Title: Plasma proteome of 6-month-old female B10.D2(R101) mice

Plasma came from adult female wild-type mice of the inbred B10.D2(R101) strain. These animals serve as age-matched controls for mice that express a transgenic T cell receptor α chain. Proteins were digested without depleting abundant components and were quantified by label-free mass spectrometry.

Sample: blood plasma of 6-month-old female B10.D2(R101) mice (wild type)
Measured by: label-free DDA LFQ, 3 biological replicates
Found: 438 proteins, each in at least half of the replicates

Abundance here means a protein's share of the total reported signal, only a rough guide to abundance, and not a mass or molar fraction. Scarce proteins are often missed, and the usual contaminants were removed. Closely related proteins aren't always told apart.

Albumin (Alb): 340000 ppm; Serotransferrin (Tf): 96000 ppm; Apolipoprotein A-I (Apoa1): 69000 ppm; Pregnancy zone protein (Pzp): 49000 ppm; Complement C3 (C3): 41000 ppm; Serine (or cysteine) peptidase inhibitor, clade A, member 1C (Serpina1c): 24000 ppm; Hemopexin (Hpx): 20000 ppm; Hemoglobin subunit beta-1 (Hbbt1): 17000 ppm; If kappa light chain (Igkc): 17000 ppm; Carboxylesterase 1C (Ces1c): 15000 ppm; Fibrinogen alpha chain (Fga): 14000 ppm; Fibrinogen gamma chain (Fgg): 13000 ppm; Transthyretin (Ttr): 12000 ppm; Fibronectin (Fn1): 9800 ppm; Apolipoprotein A-IV (Apoa4): 9200 ppm; Kininogen-1 (Kng1): 9200 ppm; Alpha-1-antitrypsin 1-4 (Serpina1d): 8800 ppm; Vitamin D-binding protein (Gc): 8700 ppm; Ig gamma-2A chain C region secreted form (Ighg2a): 8600 ppm; Alpha-2-HS-glycoprotein (Ahsg): 8400 ppm; Hemoglobin subunit alpha (Hba): 8300 ppm; Immunoglobulin heavy constant gamma 2B (Ighg2b): 8300 ppm; Igh protein (Igh-VJ558): 8300 ppm; Fibrinogen beta chain (Fgb): 8300 ppm; Murinoglobulin-1 (Mug1): 7800 ppm; Complement factor H (Cfh): 7100 ppm; Serine (or cysteine) peptidase inhibitor, clade A, member 3K (Serpina3k): 7100 ppm; Immunoglobulin heavy constant mu (Ighm): 7000 ppm.
Plasminogen (Plg): 6600 ppm; Ceruloplasmin (Cp): 5400 ppm; Antithrombin-III (Serpinc1): 5300 ppm; Gelsolin (Gsn): 4700 ppm; Apolipoprotein E (Apoe): 4200 ppm; Inter alpha-trypsin inhibitor, heavy chain 4 (Itih4): 3900 ppm; Corticosteroid-binding globulin (Serpina6): 3700 ppm; Beta-2-glycoprotein 1 (Apoh): 3600 ppm; Ig gamma-3 chain C region (Ighg3): 3500 ppm; Apolipoprotein A-II (Apoa2): 3400 ppm; Apolipoprotein B-100 (Apob): 3400 ppm; Prothrombin (F2): 3200 ppm; Haptoglobin (Hp): 3000 ppm; Afamin (Afm): 2900 ppm; Alpha-2-antiplasmin (Serpinf2): 2700 ppm; Histidine-rich glycoprotein (Hrg): 2400 ppm; Complement factor B (Cfb): 2300 ppm; Plasma protease C1 inhibitor (Serping1): 2300 ppm; Serpina1a protein (Serpina1b): 2100 ppm; Inhibitor of carbonic anhydrase (Inhca): 2100 ppm; Clusterin (Clu): 1800 ppm; Complement C4-B (C4b): 1800 ppm; Inter-alpha-trypsin inhibitor heavy chain H2 (Itih2): 1700 ppm; Complement factor I (Cfi): 1500 ppm; Immunoglobulin kappa variable 6-13 (Igkv6-13): 1400 ppm; Immunoglobulin J chain (Jchain): 1300 ppm; H-2 class I histocompatibility antigen, Q10 alpha chain (H2-Q10): 1300 ppm; Fetuin-B (Fetub): 1300 ppm.
Serum paraoxonase/arylesterase 1 (Pon1): 1300 ppm; Complement C5 (C5): 1200 ppm; Ig heavy chain V region AC38 205.12 (P06330): 1200 ppm; Apolipoprotein C-I (Apoc1): 1200 ppm; Inter-alpha-trypsin inhibitor heavy chain H1 (Itih1): 1000 ppm; Phosphatidylinositol-glycan-specific phospholipase D (Gpld1): 1000 ppm; CD5 antigen-like (Cd5l): 980 ppm; Plasma kallikrein (Klkb1): 950 ppm; Ig kappa chain V-V region HP 124E1 (P01647): 820 ppm; Serine (or cysteine) peptidase inhibitor, clade A, member 3N (Serpina3n): 790 ppm; Immunoglobulin kappa variable 6-15 (Igkv6-15): 780 ppm; Odorant-binding protein 1a (Obp1a): 710 ppm; Vitronectin (Vtn): 700 ppm; Lumican (Lum): 690 ppm; Carboxypeptidase N subunit 2 (Cpn2): 680 ppm; Apolipoprotein C-III (Apoc3): 680 ppm; Ig kappa chain V-III region PC 2880/PC 1229 (P01654): 630 ppm; Sulfhydryl oxidase 1 (Qsox1): 600 ppm; Inter-alpha-trypsin inhibitor heavy chain H3 (Itih3): 590 ppm; Ig lambda-1 chain C region (LOC207685): 580 ppm; Actin, cytoplasmic 1 (Actb): 560 ppm; Thrombospondin-1 (Thbs1): 550 ppm; Zinc-alpha-2-glycoprotein (Azgp1): 550 ppm; Mannose-binding protein C (Mbl2): 540 ppm; Leucine-rich HEV glycoprotein (Lrg1): 540 ppm; Ig lambda-2 chain C region (Iglc2): 530 ppm; Heparin cofactor 2 (Serpind1): 510 ppm; Serine protease inhibitor A3M (Serpina3m): 510 ppm.
Immunoglobulin kappa variable 1-135 (Igkv1-135): 500 ppm; Immunoglobulin kappa variable 12-44 (Igkv12-44): 490 ppm; Immunoglobulin kappa chain variable 9-124 (Igkv9-124): 480 ppm; Protein AMBP (Ambp): 480 ppm; Ig-like domain-containing protein (Q5XFY8): 470 ppm; Alpha-1-acid glycoprotein 1 (Orm1): 470 ppm; Glutathione peroxidase 3 (Gpx3): 470 ppm; Interleukin-1 receptor accessory protein (Il1rap): 470 ppm; Properdin (Cfp): 460 ppm; Adiponectin (Adipoq): 460 ppm; Leukemia inhibitory factor receptor (Lifr): 440 ppm; Beta-2-microglobulin (B2m): 440 ppm; Complement factor D (Cfd): 440 ppm; Protein Z-dependent protease inhibitor (Serpina10): 430 ppm; Coagulation factor X (F10): 410 ppm; Carboxypeptidase N catalytic chain (Cpn1): 400 ppm; Chemokine subfamily B Cys-X-Cys (Ppbp): 400 ppm; Extracellular matrix protein 1 (Ecm1): 400 ppm; BC026782 protein (Cfhr2): 380 ppm; Coagulation factor XII (F12): 370 ppm; C4b-binding protein (C4bpa): 350 ppm; Kininogen 2 (Kng2): 320 ppm; Complement C1s-1 subcomponent (C1s1): 310 ppm; Coagulation factor XIII B chain (F13b): 310 ppm; Selenoprotein P (Selenop): 290 ppm; Immunoglobulin heavy variable 14-2 (Ighv14-2): 290 ppm; Apolipoprotein D (Apod): 290 ppm; Complement C1r-A subcomponent (C1ra/C1rb): 280 ppm.
Ig kappa chain V-II region 26-10 (IgG1): 280 ppm; Immunoglobulin kappa variable 5-39 (Igkv5-39): 260 ppm; Retinol-binding protein 4 (Rbp4): 260 ppm; Igk protein (Igk): 260 ppm; Insulin-like growth factor-binding protein complex acid labile subunit (Igfals): 250 ppm; Integral membrane protein (MHC integral membrane protein): 250 ppm; Immunoglobulin kappa variable 4-55 (Igkv4-55): 240 ppm; Sucrase-isomaltase, intestinal (Mgam): 240 ppm; Carboxypeptidase B2 (Cpb2): 240 ppm; Coagulation factor XIII A chain (F13a1): 240 ppm; Apolipoprotein M (Apom): 230 ppm; Complement factor H-related 4 (Cfhr4): 230 ppm; Immunoglobulin kappa chain variable 12-41 (Igkv12-41): 230 ppm; Ig kappa chain V-VI region NQ5-78.2.6 (Igkv4-59): 230 ppm; Anti-colorectal carcinoma light chain (Q7TS98): 230 ppm; Immunoglobulin kappa chain variable 9-120 (Igkv9-120): 230 ppm; Ig lambda-1 chain V region S178 (P01725): 210 ppm; Ig heavy chain V region 102 (IGHVDJ): 210 ppm; Hepatocyte growth factor activator serine protease (Hgfac): 200 ppm; Mannose-binding protein A (Mbl1): 200 ppm; Complement component C7 (C7): 200 ppm; Immunoglobulin heavy variable V1-18 (Ighv1-18): 190 ppm; Immunoglobulin heavy variable 5-12 (Ighv5-12): 190 ppm; Coagulation factor V (F5): 190 ppm; Immunoglobulin heavy variable 1-22 (Ighv1-22): 190 ppm; Serum amyloid A-4 protein (Saa4): 180 ppm; N-acetylmuramoyl-L-alanine amidase (Pglyrp2): 180 ppm; Phospholipid transfer protein (Pltp): 180 ppm.
ScFv 6H8 protein (scFv 6H8): 180 ppm; Immunoglobulin lambda variable 3 (Iglv3): 180 ppm; Ig heavy chain V region 3-6 (Ighv3-6): 170 ppm; Pigment epithelium-derived factor (Serpinf1): 160 ppm; Epidermal growth factor receptor (Egfr): 160 ppm; Angiotensinogen (Agt): 160 ppm; Fibulin-1 (Fbln1): 160 ppm; Immunoglobulin heavy variable 1-81 (Ighv1-81): 160 ppm; Immunoglobulin heavy variable V1-11 (Ighv1-11): 150 ppm; Phosphatidylcholine-sterol acyltransferase (Lcat): 150 ppm; Immunoglobulin heavy variable 14-1 (Ighv14-1): 140 ppm; E8 variable heavy chain (A2NW55): 140 ppm; Complement C1q subcomponent subunit B (C1qb): 140 ppm; Mucin-2 (Fcgbp): 140 ppm; Complement component C9 (C9): 140 ppm; ScFv B8E5 protein (scFv B8E5): 140 ppm; Proteasome subunit beta type-8 (Psmb8): 140 ppm; EGF-containing fibulin-like extracellular matrix protein 1 (Efemp1): 140 ppm; CP1-10 light chain variable region (CP1-10VL): 130 ppm; Complement component C8 beta chain (C8b): 130 ppm; Complement component C8 alpha chain (C8a): 130 ppm; Ig heavy chain V region M511 (Ighv7-1): 130 ppm; Odorant-binding protein 1b (Obp1b): 130 ppm; Mannan-binding lectin serine protease 2 (Masp2): 130 ppm; Immunoglobulin kappa variable 4-57 (Igkv4-57): 130 ppm; Ig kappa chain V-IV region S107B (Igkv4-58): 130 ppm; Predicted gene 5938 (Gm5938): 130 ppm; Immunoglobulin kappa variable 6-32 (Igkv6-32): 130 ppm.
Immunoglobulin kappa variable 5-48 (Igkv5-48): 130 ppm; Carbonic anhydrase 2 (Ca2): 130 ppm; Secretoglobin family 2B member 2 (Scgb2b2): 120 ppm; Immunoglobulin kappa variable 6-17 (Igkv6-17): 120 ppm; Complement C1q subcomponent subunit C (C1qc): 120 ppm; Mannan-binding lectin serine protease 1 (Masp1): 120 ppm; Transcobalamin-2 (Tcn2): 120 ppm; Immunoglobulin heavy variable 5-16 (Ighv5-16): 120 ppm; Carboxylic ester hydrolase (Ces1b): 110 ppm; AI182371 protein (AI182371): 110 ppm; Thyroxine-binding globulin (Serpina7): 110 ppm; Immunoglobulin kappa variable 4-53 (Igkv4-53): 100 ppm; Immunoglobulin heavy variable 8-8 (Ighv8-8): 100 ppm; Platelet factor 4 (Pf4): 100 ppm; Immunoglobulin kappa variable 17-127 (Igkv17-127): 99 ppm; Apolipoprotein N (Apon): 98 ppm; Alpha-2-macroglobulin-P (A2m): 96 ppm; Serum amyloid P-component (Apcs): 94 ppm; Platelet glycoprotein Ib alpha chain (Gp1ba): 94 ppm; Macrophage colony-stimulating factor 1 receptor (Csf1r): 94 ppm; Igh protein (Igh): 89 ppm; Immunoglobulin heavy variable V10-3 (Ighv10-3): 88 ppm; Ig heavy chain V region VH558 B4 (Ighv1-53): 84 ppm; Immunoglobulin kappa variable 8-28 (Igkv8-28): 83 ppm; Major urinary protein 12 (Mup14): 82 ppm; Immunoglobulin heavy variable V1-20 (Ighv1-20): 81 ppm; Cholinesterase (Bche): 80 ppm; C-reactive protein (Crp): 79 ppm.
Histocompatibility 2, Q region locus 4 (H2-Q4): 79 ppm; Immunoglobulin heavy variable 1-15 (Ighv1-15): 78 ppm; Complement C1q subcomponent subunit A (C1qa): 78 ppm; Ig kappa chain V-VI region SAPC 10 (Igkv4-86): 75 ppm; Vitamin K-dependent protein Z (Proz): 72 ppm; Carboxypeptidase Q (Cpq): 70 ppm; Periostin (Postn): 70 ppm; Immunoglobulin kappa variable 4-63 (Igkv4-63): 70 ppm; Immunoglobulin kappa chain variable 8-27 (Igkv8-27): 70 ppm; Ig kappa chain V-III region PC 7043 (P01665): 69 ppm; Vascular cell adhesion protein 1 (Vcam1): 68 ppm; Immunoglobulin heavy variable 1-39 (Ighv1-39): 68 ppm; Immunoglobulin heavy variable 4-1 (Ighv4-1): 66 ppm; Immunoglobulin heavy constant epsilon (IGHE): 65 ppm; Peptidase inhibitor 16 (Pi16): 64 ppm; Alpha-amylase 1 (Amy1): 64 ppm; Complement component C6 (C6): 62 ppm; Prosaposin (Psap): 61 ppm; Anti-MOG Z12 variable light chain (Igkv4-70): 61 ppm; Complement component C8 gamma chain (C8g): 61 ppm; Immunoglobulin heavy variable 9-1 (Ighv9-1): 61 ppm; Ficolin-1 (Fcn1): 58 ppm; Glutathione S-transferase omega-1 (Gsto1): 58 ppm; Vitamin K-dependent protein C (Proc): 58 ppm; Ig kappa chain V-II region 7S34.1 (Igkv2-137): 57 ppm; Factor VII-activating protease (Habp2): 57 ppm; Aspartyl aminopeptidase (Dnpep): 56 ppm; Immunoglobulin kappa variable 16-104 (Igkv16-104): 54 ppm.
Biotinidase (Btd): 53 ppm; ABPA2 (Scgb1b2): 52 ppm; Complement C4-A (C4a): 51 ppm; Pyruvate kinase PKM (Pkm): 50 ppm; Extracellular superoxide dismutase [Cu-Zn] (Sod3): 49 ppm; Transforming growth factor-beta-induced protein ig-h3 (Tgfbi): 48 ppm; Platelet-activating factor acetylhydrolase (Pla2g7): 47 ppm; Anti-H5N1 hemagglutinin monoclonal anitbody H5M9 heavy chain (U5LP42): 46 ppm; Hepatocyte growth factor-like protein (Mst1): 46 ppm; Immunoglobulin heavy variable V9-3 (Ighv9-3): 46 ppm; Immunoglobulin kappa variable 8-19 (Igkv8-19): 43 ppm; Cathepsin B (Ctsb): 43 ppm; Transferrin receptor protein 1 (Tfrc): 40 ppm; Immunoglobulin heavy variable 1-78 (Ighv1-78): 40 ppm; Fructose-bisphosphate aldolase A (Aldoa): 39 ppm; Apolipoprotein C-II (Apoc2): 38 ppm; Ig kappa chain V region Mem5 (P84750): 38 ppm; IgE L chain kappa (A0A0D5ZY64): 37 ppm; Uromodulin (Umod): 35 ppm; Albumin superfamily member 1 (Albfm1): 35 ppm; Ig kappa chain V-III region PC 7175 (P01671): 34 ppm; Vitamin K-dependent protein S (Pros1): 33 ppm; Proteasome subunit alpha type-5 (Psma5): 33 ppm; Immunoglobulin heavy variable 1-76 (Ighv1-76): 33 ppm; Ig kappa chain V-III region 50S10.1 (P03977): 31 ppm; Immunoglobulin heavy variable V8-12 (Ighv8-12): 31 ppm; Plastin-2 (Lcp1): 31 ppm; Tetranectin (Clec3b): 30 ppm.
Secreted phosphoprotein 24 (Spp2): 30 ppm; Thrombospondin-4 (Thbs4): 28 ppm; Apolipoprotein C-IV (Apoc4): 28 ppm; IgM heavy chain VDJ region (X5J4Q3): 28 ppm; Immunoglobulin heavy variable 1-47 (Ighv1-47): 28 ppm; Complement C2 (C2): 28 ppm; Immunoglobulin kappa chain variable 8-24 (Igkv8-24): 28 ppm; Immunoglobulin kappa chain variable 12-38 (Igkv12-38): 28 ppm; Ig kappa chain V-II region 2S1.3 (Gm20730): 27 ppm; Immunoglobulin heavy variable 6-6 (Ighv6-6): 27 ppm; Complement factor H-related 1 (Cfhr1): 25 ppm; SPARC-like protein 1 (Sparcl1): 25 ppm; Ig kappa chain V-II region MOPC 511 (Igkv2-112): 25 ppm; Vascular endothelial growth factor receptor 3 (Flt4): 24 ppm; Peroxiredoxin-2 (Prdx2): 23 ppm; Coagulation factor IX (F9): 22 ppm; Gamma actin-like protein (Actg1): 22 ppm; IgM heavy chain variable region (Ighv2-3): 22 ppm; Aldehyde dehydrogenase, dimeric NADP-preferring (Aldh3a1): 21 ppm; Proteasome subunit alpha type-7 (Psma7): 21 ppm; Immunoglobulin kappa variable 5-37 (Igkv5-37): 21 ppm; Glyceraldehyde-3-phosphate dehydrogenase (Gapdh): 20 ppm; Alpha-1-antitrypsin 1-5 (Serpina1e): 20 ppm; IgA heavy chain VDJ region (Ighv2-2): 20 ppm; Collagen alpha-1(I) chain (Col1a1): 19 ppm; Immunoglobulin heavy variable V1-42 (Ighv1-42): 19 ppm; MAb 31C6 light chain (LC): 19 ppm; Superoxide dismutase [Cu-Zn] (Sod1): 18 ppm.
Cystatin E/M (Cst6): 18 ppm; Alpha-1-acid glycoprotein 2 (Orm2): 18 ppm; Cathepsin E (Ctse): 17 ppm; Multimerin-1 (Mmrn1): 17 ppm; C-type lectin domain family 4 member F (Clec4f): 17 ppm; CD44 antigen (Cd44): 17 ppm; von Willebrand factor (Vwf): 17 ppm; IgG1 heavy chain VDJ region (X5J4H8): 16 ppm; Immunoglobulin kappa variable 3-1 (Igkv3-1): 16 ppm; Immunoglobulin heavy variable 1-62-2 (Ighv1-62-2): 15 ppm; Polymeric immunoglobulin receptor (Pigr): 15 ppm; Amyloid beta precursor like protein 1 (Aplp1): 15 ppm; Pterin-mimicking anti-idiotope kappa chain variable region (Q920E9): 14 ppm; Lactotransferrin (Ltf): 14 ppm; Angiotensin-converting enzyme (Ace): 14 ppm; Immunoglobulin heavy variable 13-2 (Ighv13-2): 14 ppm; Tenascin (Tnc): 14 ppm; Ig kappa chain V-I region S107A (Igkv7-33): 14 ppm; Pyrethroid hydrolase Ces2e (Ces2e): 14 ppm; Cadherin-1 (Cdh1): 13 ppm; L-selectin (Sell): 13 ppm; Alpha-1B-glycoprotein (A1bg): 13 ppm; Lysozyme C-2 (Lyz2): 13 ppm; Lacrein (Gm1553): 12 ppm; B2 18-5 monoclonal anti-human butyrylcholinesterase (BChE) heavy chain variable region (A0A0M3SU23): 12 ppm; Immunoglobulin heavy variable V1-12 (Ighv1-12): 12 ppm; Immunoglobulin heavy variable 9-4 (Ighv9-4): 12 ppm; Alpha-1-antitrypsin 1-1 (Serpina1a): 12 ppm.
IgM heavy chain VDJ region (X5J4N6): 12 ppm; Glycosylation-dependent cell adhesion molecule 1 (Glycam1): 12 ppm; Transketolase (Tkt): 11 ppm; Granulins (Grn): 11 ppm; Platelet glycoprotein V (Gp5): 11 ppm; Cathepsin S (Ctss): 11 ppm; Collectin-11 (Colec11): 11 ppm; Neural cell adhesion molecule 1 (Ncam1): 11 ppm; Coagulation factor VII (F7): 11 ppm; L-lactate dehydrogenase A chain (Ldha): 10 ppm; Proteasome subunit alpha type-1 (Psma1): 10 ppm; Peptidyl-prolyl cis-trans isomerase A (Ppia): 10 ppm; Triosephosphate isomerase (Tpi1): 10 ppm; Tissue factor pathway inhibitor (Tfpi): 10 ppm; Proteasome subunit beta type-1 (Psmb1): 10 ppm; Immunoglobulin heavy variable 2-9 (Ighv2-9): 10 ppm; Ig kappa chain V-III region ABPC 22/PC 9245 (Igkv3-10): 9.9 ppm; Ig heavy chain V region 1-62-3 (IgVH): 9.8 ppm; Glia-derived nexin (Serpine2): 9.8 ppm; Cystatin-C (Cst3): 9.4 ppm; Serine protease inhibitor A3C (Serpina3c): 9.3 ppm; Serum amyloid A-1 protein (Saa1): 9.2 ppm; 72 kDa type IV collagenase (Mmp2): 9.2 ppm; Igh: 9.1 ppm; LOC100046793 protein (LOC100046793): 9 ppm; C-C motif chemokine 8 (Ccl8): 8.8 ppm; Cytochrome c, somatic (Cycs): 8.5 ppm; CH2-domain (Q5R3X8): 8 ppm.
Insulin-like growth factor-binding protein 4 (Igfbp4): 7.9 ppm; Interferon alpha/beta receptor 2 (Ifnar2): 7.8 ppm; Uteroglobin (Scgb1a1): 7.8 ppm; Hepatic triacylglycerol lipase (Lipc): 7.8 ppm; Immunoglobulin heavy variable 14-4 (Ighv14-4): 7.7 ppm; Ig kappa chain V-V region J606 (Igkv11-125): 7.3 ppm; Immunoglobulin heavy variable V1-9 (Ighv1-9): 7.2 ppm; Chymotrypsin-like elastase family member 1 (Cela1): 7.2 ppm; MHC class I heavy chain H2-K (H2-K): 7.2 ppm; Dipeptidase 2 (Dpep2): 7.1 ppm; Intercellular adhesion molecule 1 (Icam1): 7.1 ppm; Endoplasmic reticulum chaperone BiP (Hspa5): 7 ppm; Metalloproteinase inhibitor 3 (Timp3): 7 ppm; Autotaxin (Enpp2): 6.9 ppm; Collagen alpha-2(I) chain (Col1a2): 6.8 ppm; Lipopolysaccharide-binding protein (Lbp): 6.8 ppm; Resistin-like gamma (Retnlg): 6.7 ppm; Immunoglobulin heavy variable 1-58 (Ighv1-58): 6.6 ppm; Dickkopf-related protein 3 (Dkk3): 6.6 ppm; Lysosomal alpha-mannosidase (Man2b1): 6.5 ppm; 14-3-3 protein sigma (Sfn): 6.4 ppm; Fatty acid-binding protein 5 (Fabp5): 6.4 ppm; Immunoglobulin heavy variable V11-2 (Ighv11-2): 6.3 ppm; Hydrocephalus-inducing protein (Hydin): 6.3 ppm; Proteasome subunit alpha type-3 (Psma3): 6.2 ppm; Ig kappa chain V-V region HP 91A3 (P01648): 6.2 ppm; Insulin-like growth factor 1 (Igf1): 6.1 ppm; Carbonic anhydrase 1 (Ca1): 6.1 ppm.
Prenylcysteine oxidase 1 (Pcyox1): 5.9 ppm; Insulin-like growth factor-binding protein 3 (Igfbp3): 5.8 ppm; Gamma-glutamyl hydrolase (Ggh): 5.7 ppm; Fibrinogen-like protein 1 (Fgl1): 5.7 ppm; Mannosyl-oligosaccharide 1,2-alpha-mannosidase IA (Man1a1): 5.6 ppm; Heat shock cognate 71 kDa protein (Hspa8): 5.4 ppm; H-2 class I histocompatibility antigen, D-B alpha chain (H2-D1): 5.4 ppm; Xanthine dehydrogenase/oxidase (Xdh): 5.4 ppm; BPI fold-containing family A member 2 (Bpifa2): 5.4 ppm; Ig heavy chain V region UPC10 (P01811): 5.3 ppm; Osteopontin (Spp1): 5.1 ppm; Flavin reductase (NADPH) (Blvrb): 5 ppm; Di-N-acetylchitobiase (Ctbs): 4.9 ppm; Glutathione S-transferase A4 (Gsta4): 4.9 ppm; Nucleoside diphosphate kinase B (Nme2/Nme1): 4.9 ppm; Vinculin (Vcl): 4.9 ppm; Phosphoglycerate mutase 2 (Pgam2): 4.9 ppm; Proteasome subunit alpha type-6 (Psma6): 4.9 ppm; C-type lectin domain family 11 member A (Clec11a): 4.8 ppm; 14-3-3 protein zeta/delta (Ywhaz): 4.8 ppm; Noelin (Olfm1): 4.6 ppm; Prolyl endopeptidase FAP (Fap): 4.5 ppm; Immunoglobulin heavy variable 8-13 (Ighv8-13): 4.5 ppm; NADP-dependent malic enzyme (Me1): 4.3 ppm; Immunoglobulin heavy variable 7-4 (Ighv7-4): 4.3 ppm; Proteasome subunit beta type-2 (Psmb2): 4.3 ppm; Immunoglobulin heavy variable V1-19 (Ighv1-19): 4.2 ppm; Anthrax toxin receptor 2 (Antxr2): 4.2 ppm.
Cathepsin Z (Ctsz): 4.1 ppm; Immunoglobulin heavy variable 2-5 (Ighv2-5): 4.1 ppm; Profilin-1 (Pfn1): 4 ppm; Ig lambda-3 chain C region (Iglc3): 4 ppm; Protein S100-A9 (S100a9): 3.8 ppm; Insulin-like growth factor-binding protein 5 (Igfbp5): 3.7 ppm; Fibulin-5 (Fbln5): 3.7 ppm; Adhesion G protein-coupled receptor F5 (Adgrf5): 3.7 ppm; Elongation factor 1-alpha 1 (Eef1a1/Eef1a2): 3.6 ppm; Transforming growth factor beta-1 proprotein (Tgfb1): 3.6 ppm; Actin, alpha skeletal muscle (Acta1/Actc1): 3.5 ppm; Alpha-enolase (Eno1): 3.5 ppm; Bleomycin hydrolase (Blmh): 3.5 ppm; Collagen alpha-1(III) chain (Col3a1): 3.4 ppm; Latent-transforming growth factor beta-binding protein 1 (Ltbp1): 3.3 ppm; Heat shock protein HSP 90-beta (Hsp90ab1): 3.3 ppm; Fructose-bisphosphate aldolase B (Aldob): 3.3 ppm; Ribonuclease 4 (Rnase4): 3.3 ppm; Cathepsin D (Ctsd): 3.2 ppm; Peptidyl-prolyl cis-trans isomerase C (Ppic): 3.2 ppm; Cytosol aminopeptidase (Lap3): 3.2 ppm; Tubulin alpha-1B chain (Tuba1b): 3.1 ppm; Transaldolase (Taldo1): 2.7 ppm; Proteasome subunit alpha type-4 (Psma4): 2.7 ppm; Prolow-density lipoprotein receptor-related protein 1 (Lrp1): 2.7 ppm; Immunoglobulin heavy variable 1-49 (Ighv1-49): 2.6 ppm; MLV-related proviral Env polyprotein (env): 2.6 ppm; Immunoglobulin kappa chain variable 12-89 (Igkv12-89): 2.3 ppm.
Adhesion G protein-coupled receptor E5 (Adgre5): 2 ppm; Cadherin-5 (Cdh5): 2 ppm; Acyl-CoA-binding protein (Dbi): 2 ppm; Proteasome subunit beta type-3 (Psmb3): 2 ppm; Immunoglobulin heavy variable V1-5 (Ighv1-5): 1.9 ppm; Lysyl oxidase homolog 1 (Loxl1): 1.9 ppm; Complement C1q tumor necrosis factor-related protein 3 (C1qtnf3): 1.9 ppm; Collectin-10 (Colec10): 1.9 ppm; Stefin-1 (Stfa1/Stfa3): 1.8 ppm; B9-scFv (Igh-V7183): 1.7 ppm; Immunoglobulin kappa variable 1-110 (Igkv1-110): 1.6 ppm; Major urinary protein 20 (Mup20): 1.4 ppm; Trem-like transcript 1 protein (Treml1): 1.3 ppm; Moesin (Msn): 1.3 ppm; Desmoglein-2 (Dsg2): 1 ppm; Phosphoglycerate kinase 1 (Pgk1): 0.92 ppm; Protein disulfide-isomerase (P4hb): 0.61 ppm; Peroxiredoxin-6 (Prdx6): 0.38 ppm.

Albumin, serotransferrin and apolipoprotein A-I lead the list, followed by pregnancy zone protein, complement C3, hemopexin and serine protease inhibitors. Many immunoglobulin constant and variable regions appear, reflecting circulating antibodies. Hemoglobin beta and alpha indicate some red cell carry-over.